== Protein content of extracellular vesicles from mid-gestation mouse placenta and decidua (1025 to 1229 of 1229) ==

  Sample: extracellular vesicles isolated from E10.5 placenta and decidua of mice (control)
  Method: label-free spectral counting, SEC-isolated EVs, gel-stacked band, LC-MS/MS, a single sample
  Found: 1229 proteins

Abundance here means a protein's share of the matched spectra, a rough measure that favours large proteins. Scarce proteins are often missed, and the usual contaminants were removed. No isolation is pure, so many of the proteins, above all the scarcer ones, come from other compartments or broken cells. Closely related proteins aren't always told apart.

1025. Cyc1, Cytochrome c1, heme protein, mitochondrial — 0.017%
1026. Ilf2, Interleukin enhancer-binding factor 2 — 0.017%
1027. Nudt7, Peroxisomal coenzyme A diphosphatase NUDT7 — 0.017%
1028. Acss1, Acetyl-coenzyme A synthetase 2-like, mitochondrial — 0.017%
1029. Gtpbp4, GTP-binding protein 4 — 0.017%
1030. Emilin1, EMILIN-1 — 0.017%
1031. Kctd10, BTB/POZ domain-containing adapter for CUL3-mediated RhoA degradation protein 3 — 0.017%
1032. Gmppa, Mannose-1-phosphate guanylyltransferase regulatory subunit alpha — 0.017%
1033. Creld1, Protein disulfide isomerase Creld1 — 0.017%
1034. Hnrnpul1, Heterogeneous nuclear ribonucleoprotein U-like protein 1 — 0.017%
1035. Spon1, Spondin-1 — 0.017%
1036. Hars1, Histidine--tRNA ligase, cytoplasmic — 0.017%
1037. Polr2b, DNA-directed RNA polymerase II subunit RPB2 — 0.017%
1038. Sec62, Translocation protein SEC62 — 0.017%
1039. Nhlrc3, NHL repeat-containing protein 3 — 0.017%
1040. Fam234a, Protein FAM234A — 0.017%
1041. Rars1, Arginine--tRNA ligase, cytoplasmic — 0.017%
1042. Sec11c, Signal peptidase complex catalytic subunit SEC11C — 0.017%
1043. Ptgr3, Prostaglandin reductase-3 — 0.017%
1044. Hsph1, Heat shock protein 105 kDa — 0.017%
1045. Aldh6a1, Methylmalonate-semialdehyde/malonate-semialdehyde dehydrogenase [acylating], mitochondrial — 0.017%
1046. Mme, Neprilysin — 0.017%
1047. Csnk1a1, Casein kinase I isoform alpha — 0.017%
1048. Stx12, Syntaxin-12 — 0.017%
1049. Hrg, Histidine-rich glycoprotein — 0.017%
1050. Aars1, Alanine--tRNA ligase, cytoplasmic — 0.017%
1051. Slc7a8, Large neutral amino acids transporter small subunit 2 — 0.017%
1052. Crot, Peroxisomal carnitine O-octanoyltransferase — 0.017%
1053. Cyfip1, Cytoplasmic FMR1-interacting protein 1 — 0.017%
1054. Eif2s1, Eukaryotic translation initiation factor 2 subunit 1 — 0.017%
1055. Kctd12, BTB/POZ domain-containing protein KCTD12 — 0.017%
1056. Macf1, Microtubule-actin cross-linking factor 1, isoforms 6/7 — 0.017%
1057. Maoa, Amine oxidase [flavin-containing] A — 0.017%
1058. Tgfbr2, TGF-beta receptor type-2 — 0.017%
1059. Pex11b, Peroxisomal membrane protein 11B — 0.013%
1060. Napg, Gamma-soluble NSF attachment protein — 0.013%
1061. Htatip2, Protein HTATIP2 — 0.013%
1062. Mpdu1, Mannose-P-dolichol utilization defect 1 protein — 0.013%
1063. Slc7a5, Large neutral amino acids transporter small subunit 1 — 0.013%
1064. Slc23a2, Solute carrier family 23 member 2 — 0.013%
1065. Yif1b, Protein YIF1B — 0.013%
1066. Emc4, ER membrane protein complex subunit 4 — 0.013%
1067. Pdhb, Pyruvate dehydrogenase E1 component subunit beta, mitochondrial — 0.013%
1068. Sun1, SUN domain-containing protein 1 — 0.013%
1069. Nop56, Nucleolar protein 56 — 0.013%
1070. Rpl22l1, Ribosomal protein eL22-like 1 — 0.013%
1071. Timm50, Mitochondrial import inner membrane translocase subunit TIM50 — 0.013%
1072. Eef1g, Elongation factor 1-gamma — 0.013%
1073. Cdc40, Pre-mRNA-processing factor 17 — 0.013%
1074. Eif3f, Eukaryotic translation initiation factor 3 subunit F — 0.013%
1075. Erap1, Endoplasmic reticulum aminopeptidase 1 — 0.013%
1076. Eif2s3x, Eukaryotic translation initiation factor 2 subunit 3, X-linked — 0.013%
1077. Anp32b, Acidic leucine-rich nuclear phosphoprotein 32 family member B — 0.013%
1078. Poglut2, Protein O-glucosyltransferase 2 — 0.013%
1079. Dolpp1, Dolichyldiphosphatase 1 — 0.013%
1080. C1galt1c1, C1GALT1-specific chaperone 1 — 0.013%
1081. Acsl4, Long-chain-fatty-acid--CoA ligase 4 — 0.013%
1082. Nup210, Nuclear pore membrane glycoprotein 210 — 0.013%
1083. Dnaja2, DnaJ homolog subfamily A member 2 — 0.013%
1084. Acot9, Acyl-coenzyme A thioesterase 9, mitochondrial — 0.013%
1085. Cul1, Cullin-1 — 0.013%
1086. Vnn1, Pantetheinase — 0.013%
1087. Pigk, GPI-anchor transamidase — 0.013%
1088. Cstb, Cystatin-B — 0.013%
1089. Actr1b, Beta-centractin — 0.013%
1090. Pgls, 6-phosphogluconolactonase — 0.013%
1091. Iars2, Isoleucine--tRNA ligase, mitochondrial — 0.013%
1092. Fndc3a, Fibronectin type-III domain-containing protein 3A — 0.013%
1093. Tor2a, Torsin-2A — 0.013%
1094. Ipo4, Importin-4 — 0.013%
1095. B4galt3, Beta-1,4-galactosyltransferase 3 — 0.013%
1096. Slc35b2, Adenosine 3'-phospho 5'-phosphosulfate transporter 1 — 0.013%
1097. Sfxn1, Sideroflexin-1 — 0.013%
1098. Psat1, Phosphoserine aminotransferase — 0.013%
1099. Retreg3, Reticulophagy regulator 3 — 0.013%
1100. Selenoi, Ethanolaminephosphotransferase 1 — 0.013%
1101. Shmt2, Serine hydroxymethyltransferase, mitochondrial — 0.013%
1102. Cyp2s1, Cytochrome P450 2S1 — 0.013%
1103. Cse1l, Exportin-2 — 0.013%
1104. Amfr, E3 ubiquitin-protein ligase AMFR — 0.013%
1105. Pex14, Peroxisomal membrane protein PEX14 — 0.013%
1106. Plp2, Proteolipid protein 2 — 0.013%
1107. Asah1, Acid ceramidase — 0.013%
1108. Arhgdia, Rho GDP-dissociation inhibitor 1 — 0.013%
1109. Trmt61a, tRNA (adenine(58)-N(1))-methyltransferase catalytic subunit TRMT61A — 0.013%
1110. Slc39a14, Metal cation symporter ZIP14 — 0.013%
1111. Rhoa, Transforming protein RhoA — 0.013%
1112. P01654, Ig kappa chain V-III region PC 2880/PC 1229 — 0.013%
1113. Ywhaq, 14-3-3 protein theta — 0.013%
1114. Hk1, Hexokinase-1 — 0.013%
1115. B4galt5, Beta-1,4-galactosyltransferase 5 — 0.013%
1116. Ighv1-18, Immunoglobulin heavy variable V1-18 — 0.013%
1117. Scarb2, Lysosome membrane protein 2 — 0.013%
1118. Cavin1, Caveolae-associated protein 1 — 0.013%
1119. Sigmar1, Sigma non-opioid intracellular receptor 1 — 0.013%
1120. Cops4, COP9 signalosome complex subunit 4 — 0.013%
1121. P01843, Ig lambda-1 chain C region — 0.013%
1122. Vkorc1l1, Vitamin K epoxide reductase complex subunit 1-like protein 1 — 0.013%
1123. Fcer1g, High affinity immunoglobulin epsilon receptor subunit gamma — 0.013%
1124. Hmgcl, Hydroxymethylglutaryl-CoA lyase, mitochondrial — 0.013%
1125. Kpna2, Importin subunit alpha-1 — 0.013%
1126. Rpl23, Large ribosomal subunit protein uL14 — 0.013%
1127. Slc39a7, Zinc transporter SLC39A7 — 0.013%
1128. Naca, Nascent polypeptide-associated complex subunit alpha — 0.013%
1129. Pon3, Serum paraoxonase/lactonase 3 — 0.013%
1130. Gnptab, N-acetylglucosamine-1-phosphotransferase subunits alpha/beta — 0.013%
1131. Ppid, Peptidyl-prolyl cis-trans isomerase D — 0.013%
1132. Cdcp1, CUB domain-containing protein 1 — 0.013%
1133. Pecr, Peroxisomal trans-2-enoyl-CoA reductase — 0.013%
1134. Gcnt1, Beta-1,3-galactosyl-O-glycosyl-glycoprotein beta-1,6-N-acetylglucosaminyltransferase — 0.013%
1135. Mcm3, DNA replication licensing factor MCM3 — 0.013%
1136. Snrpb, Small nuclear ribonucleoprotein-associated protein B — 0.013%
1137. Icam2, Intercellular adhesion molecule 2 — 0.013%
1138. Col18a1, Collagen alpha-1(XVIII) chain — 0.013%
1139. Fyn, Tyrosine-protein kinase Fyn — 0.013%
1140. Vps4b, Vacuolar protein sorting-associated protein 4B — 0.013%
1141. Psmc2, 26S proteasome regulatory subunit 7 — 0.013%
1142. Aldh2, Aldehyde dehydrogenase, mitochondrial — 0.013%
1143. Sqle, Squalene monooxygenase — 0.013%
1144. Polr1c, DNA-directed RNA polymerases I and III subunit RPAC1 — 0.013%
1145. Opa1, Dynamin-like GTPase OPA1, mitochondrial — 0.013%
1146. Psmc5, 26S proteasome regulatory subunit 8 — 0.013%
1147. Snrpd3, Small nuclear ribonucleoprotein Sm D3 — 0.013%
1148. Csnk2b, Casein kinase II subunit beta — 0.013%
1149. Ext2, Exostosin-2 — 0.013%
1150. Bop1, Ribosome biogenesis protein BOP1 — 0.013%
1151. Bmp1, Bone morphogenetic protein 1 — 0.013%
1152. Atp11a, Phospholipid-transporting ATPase IH — 0.013%
1153. Prdx5, Peroxiredoxin-5, mitochondrial — 0.013%
1154. Aqp1, Aquaporin-1 — 0.013%
1155. Epha2, Ephrin type-A receptor 2 — 0.013%
1156. Cox4i1, Cytochrome c oxidase subunit 4 isoform 1, mitochondrial — 0.013%
1157. Gba1, Lysosomal acid glucosylceramidase — 0.013%
1158. Ctla2a, Protein CTLA-2-alpha — 0.013%
1159. Psmd14, 26S proteasome non-ATPase regulatory subunit 14 — 0.013%
1160. Atp1a3, Sodium/potassium-transporting ATPase subunit alpha-3 — 0.013%
1161. Vim, Vimentin — 0.013%
1162. Ywhab, 14-3-3 protein beta/alpha — 0.013%
1163. Idh1, Isocitrate dehydrogenase [NADP] cytoplasmic — 0.013%
1164. Ttn, Titin — 0.013%
1165. Col6a4, Collagen alpha-4(VI) chain — 0.013%
1166. Mki67, Proliferation marker protein Ki-67 — 0.013%
1167. Poglut3, Protein O-glucosyltransferase 3 — 0.013%
1168. Snap23, Synaptosomal-associated protein 23 — 0.013%
1169. Adam19, Disintegrin and metalloproteinase domain-containing protein 19 — 0.013%
1170. App, Amyloid-beta precursor protein — 0.013%
1171. Prom1, Prominin-1 — 0.013%
1172. Eef1b, Elongation factor 1-beta — 0.013%
1173. Vti1b, Vesicle transport through interaction with t-SNAREs homolog 1B — 0.013%
1174. P01644, Ig kappa chain V-V region HP R16.7 — 0.013%
1175. P01878, Ig alpha chain C region — 0.013%
1176. P03987, Ig gamma-3 chain C region — 0.013%
1177. Ptprc, Receptor-type tyrosine-protein phosphatase C — 0.013%
1178. Rrm1, Ribonucleoside-diphosphate reductase large subunit — 0.013%
1179. Apoe, Apolipoprotein E — 0.013%
1180. Serpina6, Corticosteroid-binding globulin — 0.013%
1181. Hsdl2, Hydroxysteroid dehydrogenase-like protein 2 — 0.013%
1182. Kars1, Lysine--tRNA ligase — 0.013%
1183. Plbd2, Putative phospholipase B-like 2 — 0.013%
1184. Wdr26, WD repeat-containing protein 26 — 0.013%
1185. Utp15, U3 small nucleolar RNA-associated protein 15 homolog — 0.013%
1186. Pde10a, cAMP and cAMP-inhibited cGMP 3',5'-cyclic phosphodiesterase 10A — 0.013%
1187. C1s1, Complement C1s-1 subcomponent — 0.013%
1188. Lonp1, Lon protease homolog, mitochondrial — 0.013%
1189. Apeh, Acylamino-acid-releasing enzyme — 0.013%
1190. Slc38a4, Sodium-coupled neutral amino acid transporter 4 — 0.013%
1191. Bst2, Bone marrow stromal antigen 2 — 0.013%
1192. B3gnt8, UDP-GlcNAc:betaGal beta-1,3-N-acetylglucosaminyltransferase 8 — 0.013%
1193. Sfxn3, Sideroflexin-3 — 0.013%
1194. Tmem168, Transmembrane protein 168 — 0.013%
1195. Golga7, Golgin subfamily A member 7 — 0.013%
1196. Man2c1, Alpha-mannosidase 2C1 — 0.013%
1197. Ndufv1, NADH dehydrogenase [ubiquinone] flavoprotein 1, mitochondrial — 0.013%
1198. Sf3b3, Splicing factor 3B subunit 3 — 0.013%
1199. Alg1, Chitobiosyldiphosphodolichol beta-mannosyltransferase — 0.013%
1200. Slc33a1, Acetyl-coenzyme A transporter 1 — 0.013%
1201. Amn, Protein amnionless — 0.013%
1202. Gorasp2, Golgi reassembly-stacking protein 2 — 0.013%
1203. St13, Hsc70-interacting protein — 0.013%
1204. Epdr1, Mammalian ependymin-related protein 1 — 0.013%
1205. Pigt, GPI-anchor transamidase component PIGT — 0.013%
1206. Pwp2, Periodic tryptophan protein 2 homolog — 0.013%
1207. Cnpy4, Protein canopy homolog 4 — 0.013%
1208. Chst14, Carbohydrate sulfotransferase 14 — 0.013%
1209. Tmem109, Voltage-gated monoatomic cation channel TMEM109 — 0.013%
1210. Flot2, Flotillin-2 — 0.013%
1211. Hnrnpd, Heterogeneous nuclear ribonucleoprotein D0 — 0.013%
1212. Itga7, Integrin alpha-7 — 0.013%
1213. Xpo1, Exportin-1 — 0.013%
1214. Ano6, Anoctamin-6 — 0.013%
1215. Snd1, Staphylococcal nuclease domain-containing protein 1 — 0.013%
1216. Klhl13, Kelch-like protein 13 — 0.013%
1217. Zdhhc17, Palmitoyltransferase ZDHHC17 — 0.013%
1218. Kirrel1, Kin of IRRE-like protein 1 — 0.013%
1219. Rpl24, Large ribosomal subunit protein eL24 — 0.013%
1220. Acad11, Acyl-CoA dehydrogenase family member 11 — 0.013%
1221. Galnt12, Polypeptide N-acetylgalactosaminyltransferase 12 — 0.013%
1222. Nrdc, Nardilysin — 0.013%
1223. Fbxw8, F-box/WD repeat-containing protein 8 — 0.013%
1224. Dock9, Dedicator of cytokinesis protein 9 — 0.013%
1225. Csgalnact1, Chondroitin sulfate N-acetylgalactosaminyltransferase 1 — 0.013%
1226. Sun2, SUN domain-containing protein 2 — 0.013%
1227. Tmem87b, Transmembrane protein 87B — 0.013%
1228. Slc25a24, Mitochondrial adenyl nucleotide antiporter SLC25A24 — 0.013%
1229. Hnrnpf, Heterogeneous nuclear ribonucleoprotein F — 0.013%